# Nifk – MKI67 FHA domain-interacting nucleolar phosphoprotein, Cricetulus griseus

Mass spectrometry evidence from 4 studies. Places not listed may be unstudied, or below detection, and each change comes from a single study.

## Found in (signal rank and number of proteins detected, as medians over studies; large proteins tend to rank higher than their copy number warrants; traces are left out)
- CHO-K1GS cells | #400 of 4700 (1 study)
- CHO-K1 cells | #640 of 4400 (3 studies, 630 to 1200)

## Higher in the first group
- CHO-K1 suspension cells from bioreactor cultures; late death phase vs logarithmic phase: 7.1x (n=2)